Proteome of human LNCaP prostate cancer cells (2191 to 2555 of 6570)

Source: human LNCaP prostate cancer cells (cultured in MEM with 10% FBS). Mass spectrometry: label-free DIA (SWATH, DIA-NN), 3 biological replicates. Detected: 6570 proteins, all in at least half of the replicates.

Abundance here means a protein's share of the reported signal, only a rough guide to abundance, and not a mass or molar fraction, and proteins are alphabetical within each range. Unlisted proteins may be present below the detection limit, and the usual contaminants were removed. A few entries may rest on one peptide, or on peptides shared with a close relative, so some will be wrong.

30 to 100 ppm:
gene,protein
ABI1,Abl interactor 1
ABRACL,Costars family protein ABRACL
ACAD10,Acyl-CoA dehydrogenase family member 10
ACIN1,Apoptotic chromatin condensation inducer in the nucleus
ACSS2,"Acetyl-coenzyme A synthetase, cytoplasmic"
ACYP1,Acylphosphatase-1
ADI1,Acireductone dioxygenase
AGPAT3,1-acyl-sn-glycerol-3-phosphate acyltransferase gamma
AKAP1,"A-kinase anchor protein 1, mitochondrial"
AKAP8L,A-kinase anchor protein 8-like
AKT2,RAC-beta serine/threonine-protein kinase
AMPD2,AMP deaminase 2
ANK3,Ankyrin-3
ANP32E,Acidic leucine-rich nuclear phosphoprotein 32 family member E
APTX,Aprataxin
AQR,RNA helicase aquarius
ARL8A,ADP-ribosylation factor-like protein 8A
ATG3,Ubiquitin-like-conjugating enzyme ATG3
ATG7,Ubiquitin-like modifier-activating enzyme ATG7
ATP5MC1/ATP5MC3/ATP5MC2,"ATP synthase F(0) complex subunit C1, mitochondrial"
ATPAF2,ATP synthase mitochondrial F1 complex assembly factor 2
B3GALT6,"Beta-1,3-galactosyltransferase 6"
B4GALT1,"Beta-1,4-galactosyltransferase 1"
BAIAP2,BAR/IMD domain-containing adapter protein 2
BCL7C,B-cell CLL/lymphoma 7 protein family member C
BDH2,Dehydrogenase/reductase SDR family member 6
BMS1,Ribosome biogenesis protein BMS1 homolog
BOLA3,BolA-like protein 3
BOP1,Ribosome biogenesis protein BOP1
BUD23,18S rRNA (guanine-N(7))-methyltransferase
C5orf22,UPF0489 protein C5orf22
CANT1,Soluble calcium-activated nucleotidase 1
CARHSP1,Calcium-regulated heat-stable protein 1
CASP3,Caspase-3
CBARP,Voltage-dependent calcium channel beta subunit-associated regulatory protein
CBX5,Chromobox protein homolog 5
CCDC12,Coiled-coil domain-containing protein 12
CDCP1,CUB domain-containing protein 1
CDIPT,CDP-diacylglycerol--inositol 3-phosphatidyltransferase
CDV3,Protein CDV3 homolog
CERS2,Ceramide synthase 2
CFDP1,Craniofacial development protein 1
CFL2,Cofilin-2
CHD9,Chromodomain-helicase-DNA-binding protein 9
CHLSN,Protein cholesin
CHRAC1,Chromatin accessibility complex protein 1
CLCC1,Chloride channel CLIC-like protein 1
CLINT1,Clathrin interactor 1
CNOT1,CCR4-NOT transcription complex subunit 1
COG2,Conserved oligomeric Golgi complex subunit 2
COG4,Conserved oligomeric Golgi complex subunit 4
COG8,Conserved oligomeric Golgi complex subunit 8
COMMD2,COMM domain-containing protein 2
COPS3,COP9 signalosome complex subunit 3
COQ5,"2-methoxy-6-polyprenyl-1,4-benzoquinol methylase, mitochondrial"
CREB1,Cyclic AMP-responsive element-binding protein 1
CREG1,Protein CREG1
CSK,Tyrosine-protein kinase CSK
CWF19L2,CWF19-like protein 2
CYRIB,CYFIP-related Rac1 interactor B
CZIB,CXXC motif containing zinc binding protein
DCAF7,DDB1- and CUL4-associated factor 7
DDI2,Protein DDI1 homolog 2
DDX28,Probable ATP-dependent RNA helicase DDX28
DDX39A,ATP-dependent RNA helicase DDX39A
DDX47,Probable ATP-dependent RNA helicase DDX47
DERL1,Derlin-1
DGLUCY,"D-glutamate cyclase, mitochondrial"
DHX36,ATP-dependent DNA/RNA helicase DHX36
DNAAF5,Dynein axonemal assembly factor 5
DR1,Protein Dr1
DSP,Desmoplakin
DYNC1I2,Cytoplasmic dynein 1 intermediate chain 2
EEA1,Early endosome antigen 1
EI24,Etoposide-induced protein 2.4 homolog
ELP3,Elongator complex protein 3
EMC2,ER membrane protein complex subunit 2
EMD,Emerin
EMG1,Ribosomal RNA small subunit methyltransferase NEP1
ENY2,Transcription and mRNA export factor ENY2
EPS15,Epidermal growth factor receptor substrate 15
EPS15L1,Epidermal growth factor receptor substrate 15-like 1
EPS8L2,Epidermal growth factor receptor kinase substrate 8-like protein 2
ERG28,Ergosterol biosynthetic protein 28 homolog
ESRP2,Epithelial splicing regulatory protein 2
ETFRF1,Electron transfer flavoprotein regulatory factor 1
EXOSC5,Exosome complex component RRP46
EXOSC7,Exosome complex component RRP42
F11R,Junctional adhesion molecule A
FAAH,Fatty-acid amide hydrolase 1
FADD,FAS-associated death domain protein
FAM114A2,Protein FAM114A2
FAM98A,Protein FAM98A
FDX1,"Adrenodoxin, mitochondrial"
FIP1L1,Pre-mRNA 3'-end-processing factor FIP1
FPGS,"Folylpolyglutamate synthase, mitochondrial"
FUNDC2,FUN14 domain-containing protein 2
GABARAPL2,Gamma-aminobutyric acid receptor-associated protein-like 2
GCLM,Glutamate--cysteine ligase regulatory subunit
GDF15,Growth/differentiation factor 15
GEMIN5,Gem-associated protein 5
GET4,Golgi to ER traffic protein 4 homolog
GGA1,ADP-ribosylation factor-binding protein GGA1
GLG1,Golgi apparatus protein 1
GLRX5,"Glutaredoxin-related protein 5, mitochondrial"
GMPPA,Mannose-1-phosphate guanylyltransferase regulatory subunit alpha
GNAI2,Guanine nucleotide-binding protein G(i) subunit alpha-2
GPAA1,GPI-anchor transamidase component GPAA1
GPHN,Gephyrin
GTF2E1,General transcription factor IIE subunit 1
H6PD,GDH/6PGL endoplasmic bifunctional protein
HACD2,Very-long-chain (3R)-3-hydroxyacyl-CoA dehydratase 2
HEATR1,HEAT repeat-containing protein 1
HEBP1,Heme-binding protein 1
HERC4,Probable E3 ubiquitin-protein ligase HERC4
HIRIP3,HIRA-interacting protein 3
HMOX2,Heme oxygenase 2
HNRNPLL,Heterogeneous nuclear ribonucleoprotein L-like
HPRT1,Hypoxanthine-guanine phosphoribosyltransferase
HSD11B2,11-beta-hydroxysteroid dehydrogenase type 2
HSD17B11,Estradiol 17-beta-dehydrogenase 11
HSDL1,Inactive hydroxysteroid dehydrogenase-like protein 1
HTATSF1,17S U2 SnRNP complex component HTATSF1
HTRA2,"Serine protease HTRA2, mitochondrial"
IAH1,Isoamyl acetate-hydrolyzing esterase 1 homolog
INTS11,Integrator complex subunit 11
IPO8,Importin-8
ISCA2,"Iron-sulfur cluster assembly 2 homolog, mitochondrial"
ISCU,Iron-sulfur cluster assembly enzyme ISCU
IWS1,Protein IWS1 homolog
KIAA2013,Uncharacterized protein KIAA2013
LAMTOR1,Ragulator complex protein LAMTOR1
LAMTOR2,Ragulator complex protein LAMTOR2
LARP4,La-related protein 4
LARP7,La-related protein 7
LAS1L,Ribosomal biogenesis protein LAS1L
LGALS1,Galectin-1
LIG3,DNA ligase 3
LIMA1,LIM domain and actin-binding protein 1
LIN7A,Protein lin-7 homolog A
LONP2,"Lon protease homolog 2, peroxisomal"
LPP,Lipoma-preferred partner
LSM14A,Protein LSM14 homolog A
LSS,Lanosterol synthase
LUZP1,Leucine zipper protein 1
MAGEA10,Melanoma-associated antigen 10
MAP1LC3B2/MAP1LC3B,Microtubule-associated protein 1 light chain 3 beta 2
MAP2K4,Dual specificity mitogen-activated protein kinase kinase 4
MAP2K7,Dual specificity mitogen-activated protein kinase kinase 7
MBNL1,Muscleblind-like protein 1
MBOAT2,Membrane-bound glycerophospholipid O-acyltransferase 2
MCU,"Calcium uniporter protein, mitochondrial"
MEMO1,Protein MEMO1
MEPCE,7SK snRNA methylphosphate capping enzyme
METTL16,RNA N(6)-adenosine-methyltransferase METTL16
METTL26,Methyltransferase-like 26
MGST3,"Glutathione S-transferase 3, mitochondrial"
MIA2,Melanoma inhibitory activity protein 2
MIPEP,Mitochondrial intermediate peptidase
MLH1,DNA mismatch repair protein Mlh1
MLYCD,"Malonyl-CoA decarboxylase, mitochondrial"
MOGS,Mannosyl-oligosaccharide glucosidase
MOXD1,DBH-like monooxygenase protein 1
MPV17L2,Mpv17-like protein 2
MRPL2,Large ribosomal subunit protein uL2m
MRPL30,Large ribosomal subunit protein uL30m
MRPL33,Large ribosomal subunit protein bL33m
MRPL54,Large ribosomal subunit protein mL54
MRPS11,Small ribosomal subunit protein uS11m
MRPS30,Large ribosomal subunit protein mL65
MRPS6,Small ribosomal subunit protein bS6m
MRPS9,Small ribosomal subunit protein uS9m
MT-ND2,NADH-ubiquinone oxidoreductase chain 2
MTA2,Metastasis-associated protein MTA2
MTCH1,Mitochondrial carrier homolog 1
MTHFS,5-formyltetrahydrofolate cyclo-ligase
MTX3,Metaxin-3
NAPG,Gamma-soluble NSF attachment protein
NAXD,ATP-dependent (S)-NAD(P)H-hydrate dehydratase
NCAPD2,Condensin complex subunit 1
NDC1,Nucleoporin NDC1
NDUFAF4,NADH dehydrogenase [ubiquinone] 1 alpha subcomplex assembly factor 4
NDUFB1,NADH dehydrogenase [ubiquinone] 1 beta subcomplex subunit 1
NDUFB11,"NADH dehydrogenase [ubiquinone] 1 beta subcomplex subunit 11, mitochondrial"
NDUFB5,"NADH dehydrogenase [ubiquinone] 1 beta subcomplex subunit 5, mitochondrial"
NDUFS4,"NADH dehydrogenase [ubiquinone] iron-sulfur protein 4, mitochondrial"
NDUFS6,"NADH dehydrogenase [ubiquinone] iron-sulfur protein 6, mitochondrial"
NECAP1,Adaptin ear-binding coat-associated protein 1
NEDD4L,E3 ubiquitin-protein ligase NEDD4-like
NEK7,Serine/threonine-protein kinase Nek7
NELFB,Negative elongation factor B
NFIX,Nuclear factor 1 X-type
NFYC,Nuclear transcription factor Y subunit gamma
NHLRC2,NHL repeat-containing protein 2
NIF3L1,NIF3-like protein 1
NIP7,60S ribosome subunit biogenesis protein NIP7 homolog
NLE1,Notchless protein homolog 1
NMT1,Glycylpeptide N-tetradecanoyltransferase 1
NOB1,RNA-binding protein NOB1
NOL9,Polynucleotide 5'-hydroxyl-kinase NOL9
NOP53,Ribosome biogenesis protein NOP53
NPLOC4,Nuclear protein localization protein 4 homolog
NPTN,Neuroplastin
NRDC,Nardilysin
NT5C,"5'(3')-deoxyribonucleotidase, cytosolic type"
NUBP2,Cytosolic Fe-S cluster assembly factor NUBP2
NUBPL,Iron-sulfur cluster transfer protein NUBPL
NUDCD1,NudC domain-containing protein 1
NUDT3,Diphosphoinositol polyphosphate phosphohydrolase 1
NUDT8,Mitochondrial coenzyme A diphosphatase NUDT8
NUMB,Protein numb homolog
NUP153,Nuclear pore complex protein Nup153
OTULINL,Inactive ubiquitin thioesterase OTULINL
PAF1,RNA polymerase II-associated factor 1 homolog
PAK1IP1,p21-activated protein kinase-interacting protein 1
PAK4,Serine/threonine-protein kinase PAK 4
PDE6C,"Cone cGMP-specific 3',5'-cyclic phosphodiesterase subunit alpha'"
PFAS,Phosphoribosylformylglycinamidine synthase
PHKB,Phosphorylase b kinase regulatory subunit beta
PKP2,Plakophilin-2
PLPBP,Pyridoxal phosphate homeostasis protein
PLXNB2,Plexin-B2
PNO1,RNA-binding protein PNO1
POFUT2,GDP-fucose protein O-fucosyltransferase 2
POLDIP3,Polymerase delta-interacting protein 3
POLR1D,DNA-directed RNA polymerases I and III subunit RPAC2
POLR2A,DNA-directed RNA polymerase II subunit RPB1
POLR2B,DNA-directed RNA polymerase II subunit RPB2
POLR2H,"DNA-directed RNA polymerases I, II, and III subunit RPABC3"
POLR3C,DNA-directed RNA polymerase III subunit RPC3
PPAN,Suppressor of SWI4 1 homolog
PPIG,Peptidyl-prolyl cis-trans isomerase G
PPM1B,Protein phosphatase 1B
PPP4C,Serine/threonine-protein phosphatase 4 catalytic subunit
PRAF2,PRA1 family protein 2
PRCP,Lysosomal Pro-X carboxypeptidase
PRIM1,DNA primase small subunit
PRKACB,cAMP-dependent protein kinase catalytic subunit beta
PRPSAP1,Phosphoribosyl pyrophosphate synthase-associated protein 1
PSMG1,Proteasome assembly chaperone 1
PTDSS2,Phosphatidylserine synthase 2
PTPMT1,Phosphatidylglycerophosphatase and protein-tyrosine phosphatase 1
QTRT1,Queuine tRNA-ribosyltransferase catalytic subunit 1
RAB29,Ras-related protein Rab-7L1
RAB33B,Ras-related protein Rab-33B
RAB35,Ras-related protein Rab-35
RAB3GAP2,Rab3 GTPase-activating protein non-catalytic subunit
RAB5A,Ras-related protein Rab-5A
RAB9A,Ras-related protein Rab-9A
RABL3,Rab-like protein 3
RAD21,Double-strand-break repair protein rad21 homolog
RAMAC,RNA guanine-N7 methyltransferase activating subunit
RAP1GDS1,Rap1 GTPase-GDP dissociation stimulator 1
RBM42,RNA-binding protein 42
RBM47,RNA-binding protein 47
RBX1,E3 ubiquitin-protein ligase RBX1
RCL1,RNA 3'-terminal phosphate cyclase-like protein
RCN2,Reticulocalbin-2
RCOR1,REST corepressor 1
REEP6,Receptor expression-enhancing protein 6
RHEB,GTP-binding protein Rheb
RNMT,mRNA cap guanine-N(7) methyltransferase
RNPS1,RNA-binding protein with serine-rich domain 1
RP2,Protein XRP2
RPAIN,RPA-interacting protein
RPL7L1,Ribosomal protein uL30-like
RPP14,Ribonuclease P protein subunit p14
RPP25L,Ribonuclease P protein subunit p25-like protein
RPS4Y1,"Small ribosomal subunit protein eS4, Y isoform 1"
RPUSD3,Mitochondrial mRNA pseudouridine synthase RPUSD3
RRAGC,Ras-related GTP-binding protein C
RRP7A,Ribosomal RNA-processing protein 7 homolog A
SCAMP2,Secretory carrier-associated membrane protein 2
SCD,Stearoyl-CoA desaturase
SCFD1,Sec1 family domain-containing protein 1
SDAD1,Protein SDA1 homolog
SEC24B,Protein transport protein Sec24B
SEC62,Translocation protein SEC62
SENP3,Sentrin-specific protease 3
SEPTIN3,Neuronal-specific septin-3
SF3B6,Splicing factor 3B subunit 6
SFXN4,Sideroflexin-4
SGSH,N-sulphoglucosamine sulphohydrolase
SH3BGRL3,SH3 domain-binding glutamic acid-rich-like protein 3
SH3GL1,Endophilin-A2
SLC12A2,Solute carrier family 12 member 2
SLC1A4,Neutral amino acid transporter A
SLC25A16,Solute carrier family 25 member 16
SLC25A24,Mitochondrial adenyl nucleotide antiporter SLC25A24
SMAD2,Mothers against decapentaplegic homolog 2
SMARCA4,SWI/SNF-related matrix-associated actin-dependent regulator of chromatin subfamily A member 4
SMARCB1,SWI/SNF-related matrix-associated actin-dependent regulator of chromatin subfamily B member 1
SMARCD2,SWI/SNF-related matrix-associated actin-dependent regulator of chromatin subfamily D member 2
SMC2,Structural maintenance of chromosomes protein 2
SMC4,Structural maintenance of chromosomes protein 4
SNRPC,U1 small nuclear ribonucleoprotein C
SPTAN1,"Spectrin alpha chain, non-erythrocytic 1"
SPTBN2,"Spectrin beta chain, non-erythrocytic 2"
SRR,Serine racemase
SRRM1,Serine/arginine repetitive matrix protein 1
SRSF4,Serine/arginine-rich splicing factor 4
SRXN1,Sulfiredoxin-1
STAT3,Signal transducer and activator of transcription 3
STIM1,Stromal interaction molecule 1
STK24,Serine/threonine-protein kinase 24
STRIP1,Striatin-interacting protein 1
STX17,Syntaxin-17
SURF6,Surfeit locus protein 6
TBC1D23,TBC1 domain family member 23
TBRG4,FAST kinase domain-containing protein 4
TERF2IP,Telomeric repeat-binding factor 2-interacting protein 1
TES,Testin
THOC1,THO complex subunit 1
THOC3,THO complex subunit 3
THOC7,THO complex subunit 7
TIA1,Cytotoxic granule associated RNA binding protein TIA1
TIMM21,Mitochondrial import inner membrane translocase subunit Tim21
TIMM22,Mitochondrial import inner membrane translocase subunit Tim22
TIMMDC1,"Complex I assembly factor TIMMDC1, mitochondrial"
TJP1,Tight junction protein 1
TJP2,Tight junction protein 2
TM9SF1,Transmembrane 9 superfamily member 1
TMEM165,Putative divalent cation/proton antiporter TMEM165
TMEM167B,Protein kish-B
TMEM192,Transmembrane protein 192
TMEM223,Transmembrane protein 223
TMOD3,Tropomodulin-3
TMX4,Thioredoxin-related transmembrane protein 4
TNPO3,Transportin-3
TOMM22,Mitochondrial import receptor subunit TOM22 homolog
TOMM34,Mitochondrial import receptor subunit TOM34
TOX4,TOX high mobility group box family member 4
TPD52L1,Tumor protein D53
TPM1,Tropomyosin alpha-1 chain
TRAPPC1,Trafficking protein particle complex subunit 1
TRAPPC5,Trafficking protein particle complex subunit 5
TRMT112,Multifunctional methyltransferase subunit TRM112-like protein
TSG101,Tumor susceptibility gene 101 protein
TSPAN13/TSPAN31,Tetraspanin-13
TSPY9/TSPY2/TSPY3/…,Testis-specific Y-encoded protein 9
TSR1,Pre-rRNA-processing protein TSR1 homolog
TXLNA,Alpha-taxilin
TXNDC9,Thioredoxin domain-containing protein 9
TXNL4A,Thioredoxin-like protein 4A
UAP1L1,UDP-N-acetylhexosamine pyrophosphorylase-like protein 1
UBE2G1,Ubiquitin-conjugating enzyme E2 G1
UBE2O,(E3-independent) E2 ubiquitin-conjugating enzyme
UBE3C,Ubiquitin-protein ligase E3C
UBE4A,Ubiquitin conjugation factor E4 A
UBXN7,UBX domain-containing protein 7
UCK2,Uridine-cytidine kinase 2
UMPS,Uridine 5'-monophosphate synthase
UNC119B,Protein unc-119 homolog B
USP39,Ubiquitin carboxyl-terminal hydrolase 39
UTP14A,U3 small nucleolar RNA-associated protein 14 homolog A
VAMP8,Vesicle-associated membrane protein 8
VPS13A,Intermembrane lipid transfer protein VPS13A
VTI1B,Vesicle transport through interaction with t-SNAREs homolog 1B
WARS2,"Tryptophan--tRNA ligase, mitochondrial"
WDR12,Ribosome biogenesis protein WDR12
WNK1,Serine/threonine-protein kinase WNK1
WRNIP1,ATPase WRNIP1
ZC3H15,Zinc finger CCCH domain-containing protein 15
ZMYM2,Zinc finger MYM-type protein 2
ZNFX1,NFX1-type zinc finger-containing protein 1